**Gamma-aminobutyric acid receptor subunit alpha-5 (GABRA5) in Homo sapiens**

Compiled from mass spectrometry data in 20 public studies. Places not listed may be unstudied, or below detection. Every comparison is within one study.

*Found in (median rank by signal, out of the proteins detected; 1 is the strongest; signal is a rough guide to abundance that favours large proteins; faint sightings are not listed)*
- prefrontal cortex	rank 3900 of 8500 (1 study)
- dentate gyrus	rank 2900 of 4900 (1 study)
- CA1 region of hippocampus	rank 3200 of 5300 (1 study)
- A549-hACE2 cells	rank 3700 of 6700 (1 study)
- A549-hACE2 cells (Homo sapiens with Severe acute respiratory syndrome coronavirus 2)	rank 3700 of 6700 (1 study)
- iPSC-derived cortical neurons	rank 3100 of 4600 (1 study)
- hippocampus	rank 3200 of 4700 (2 studies, 2800 to 3600)
- entorhinal cortex	rank 3300 of 4800 (1 study)
- A549 cells	rank 4900 of 7900 (5 studies, 4400 to 6500)
- D283 Med cells	rank 5500 of 9600 (1 study)
- hippocampal graft (Homo sapiens with Mus musculus)	rank 5000 of 7600 (1 study)
- A549 cells (Homo sapiens with Influenza A virus)	rank 5700 of 8600 (1 study)

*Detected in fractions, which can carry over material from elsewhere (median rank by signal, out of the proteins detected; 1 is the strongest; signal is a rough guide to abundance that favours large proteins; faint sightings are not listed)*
- middle frontal gyrus, membranes	rank 330 of 1700 (1 study)
- hippocampus, RIPA buffer extract	rank 620 of 4200 (1 study)

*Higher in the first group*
- cortical organoids (BrainPhys medium) vs undifferentiated iPSCs — 10-week cortical organoids differentiated from human induced pluripotent stem cells vs human induced pluripotent stem cells (UCLiOO017-A-1 line) — quantified only in BrainPhys organoid (n=3)

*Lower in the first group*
- day 7 of neuronal induction vs undifferentiated iPSCs — human iPSC-derived cells carrying doxycycline-inducible NGN2, cultured feeder-free — quantified only in iPSC (n=3)
- day 14 of neuronal induction vs undifferentiated iPSCs — human iPSC-derived cells carrying doxycycline-inducible NGN2, cultured feeder-free — quantified only in iPSC (n=3)

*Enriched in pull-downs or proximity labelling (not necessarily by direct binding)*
- HA-calnexin pull-down vs HA tag alone, mock-infected — anti-HA pull-downs from human A549 cells constitutively expressing HA-tagged proteins — quantified only in CNX mock (n=4)
- CD9-TurboID vs cytosolic TurboID, 30 min biotin — streptavidin pull-downs of biotinylated proteins from CD9-knockout human A549 lung epithelial cells — quantified only in CD9 uninfected 30 min (n=3)
- CD9-TurboID vs cytosolic TurboID, 60 min biotin — streptavidin pull-downs of biotinylated proteins from CD9-knockout human A549 lung epithelial cells — quantified only in CD9 uninfected 60 min (n=3)
- CD9-TurboID vs cytosolic TurboID, 240 min biotin — streptavidin pull-downs of biotinylated proteins from CD9-knockout human A549 lung epithelial cells — quantified only in CD9 uninfected 240 min (n=3)

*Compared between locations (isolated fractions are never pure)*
- density fraction 7 (mitochondria-enriched EVs) vs fraction 4 (endo-lysosomal-enriched EVs) — extracellular vesicles isolated by density gradient from postmortem brain tissue of individuals with Alzheimer's disease — 1.8x higher (n=8)
- density fraction 8 vs fraction 1 — extracellular vesicles isolated by density gradient from postmortem brain tissue of individuals with Alzheimer's disease — 2.2x higher (n=5)